**Human plasma proteins captured by oxidized versus native PAPC liposomes (urea eluate)**

OxPAPC, a pro-inflammatory lipid mixture also found in oxidized LDL, is formed by oxidation of 1-palmitoyl-2-arachidonoyl-phosphatidylcholine (PAPC). Biotinylated liposomes containing either OxPAPC or non-oxidized PAPC were incubated with pooled human EDTA plasma and captured on streptavidin beads. Bound proteins were then released in three steps (urea, then CHAPS, then SDS). This comparison covers the first, urea-released fraction.

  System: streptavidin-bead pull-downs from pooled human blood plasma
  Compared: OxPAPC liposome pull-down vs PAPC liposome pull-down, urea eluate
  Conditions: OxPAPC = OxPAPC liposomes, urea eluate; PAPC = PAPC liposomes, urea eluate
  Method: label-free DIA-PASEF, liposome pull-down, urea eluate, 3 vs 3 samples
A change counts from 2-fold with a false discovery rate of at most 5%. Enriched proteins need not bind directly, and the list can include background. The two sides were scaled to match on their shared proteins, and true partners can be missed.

Of 374 proteins compared, 6 were enriched.

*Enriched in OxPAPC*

| gene name | protein id | fold change | consistent replicates | q |
| --- | --- | --- | --- | --- |
| APOA4 | P06727 | 5.1-fold | 3/3 | 0.04 |
| LCAT | P04180 | 4.9-fold | 3/3 | 0.04 |
| IGHV5-51 | A0A0C4DH38 | 4.7-fold | 3/3 | 0.04 |
| APOB | P04114 | 4.7-fold | 3/3 | 0.05 |
| APOD | P05090 | 4.5-fold | 3/3 | 0.04 |
| PLG | P00747 | 3.5-fold | 3/3 | 0.05 |

Apolipoproteins A-IV, B-100 and D rank near the top, together with the HDL-associated enzyme LCAT. Some of these proteins may be carried along as parts of whole lipoprotein particles rather than binding the oxidized lipid directly. Plasminogen is also among the proteins enriched on OxPAPC liposomes. The three replicates are repeat pull-downs from one plasma pool, not samples from separate donors.